== Saccharomyces cerevisiae RSM10 (Small ribosomal subunit protein uS10m) ==

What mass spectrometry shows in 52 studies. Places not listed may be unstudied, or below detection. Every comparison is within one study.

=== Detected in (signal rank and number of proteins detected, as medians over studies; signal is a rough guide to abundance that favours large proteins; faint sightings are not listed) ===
* cultured cells — no. 1800 of 3800 (39 studies, middle half 1400 to 2100)
* meiotic cells — no. 1500 of 2600 (1 study)
* colonies — no. 1600 of 2500 (1 study)

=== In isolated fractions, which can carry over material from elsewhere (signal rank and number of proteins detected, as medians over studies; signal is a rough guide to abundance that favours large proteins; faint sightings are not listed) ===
* cultured cells, mitochondria — no. 240 of 2600 (5 studies, 200 to 620)
* cultured cells, 3,000 g pellet — no. 700 of 3900 (1 study)
* cultured cells, 1,000 g pellet — no. 760 of 3900 (1 study)

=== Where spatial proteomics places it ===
* mitochondrion — yeast cells

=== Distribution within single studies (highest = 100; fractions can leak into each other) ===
* fractions of cultured cells: 3,000 g pellet 100, 1,000 g pellet 77, 6,000 g pellet 24

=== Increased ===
* Saccharomyces cerevisiae cells in culture, treated with bortezomib; heat stress 37 °C for 30 min vs 25 °C, both with bortezomib: 1.6x (n=3)
* Saccharomyces cerevisiae cells; 37 °C for 60 min vs 25 °C, Hsf1-depleted Msn2/4-deleted cells: 1.8x (n=3)
* Saccharomyces cerevisiae cells; ethanol vs glucose as carbon source, wild type: 2.1x (n=4)
* whole cells of Saccharomyces cerevisiae strain BY4741; oleate vs glucose as carbon source: 1.9x (n=4)

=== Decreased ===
* Saccharomyces cerevisiae cells grown in synthetic complete glucose medium; ups1Δ vs wild type: 1.9x (n=4)
* Saccharomyces cerevisiae cells; 2 h recovery vs YPE growth, wild type: 1.6x (n=3)
* diploid SK1 budding yeast cells; 10 h vs 0 h in sporulation medium: 1.6x (n=3)
* mitochondria isolated from Saccharomyces cerevisiae YPH499 cells; 37 °C vs 23 °C in wild type: 1.7x (n=4)

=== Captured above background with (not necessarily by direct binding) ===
* anti-HA pull-downs from Saccharomyces cerevisiae cell lysates; HA-PUB1 WT pull-down vs background control pull-down: 17x (n=5)
* anti-GFP pull-downs from rapamycin-treated Saccharomyces cerevisiae cells; eGFP-Atg8 pull-down vs untagged control: 2.7x (n=4)
* anti-FLAG pull-downs from Saccharomyces cerevisiae cells; FLAG-tagged Jlp2 pull-down vs HA-tagged Jlp2 control: 5.7x (n=4)
* streptavidin pull-downs of desthiobiotin-labeled proteins from Saccharomyces cerevisiae cells; DestniID-Odc1 proximity labeling vs empty-vector control: 2.7x (n=3)
* anti-FLAG pull-downs from lysed mitochondria of Saccharomyces cerevisiae; Phb2-FLAG pull-down vs untagged wild-type control, LDS elution: quantified only in Phb2-FLAG (n=3)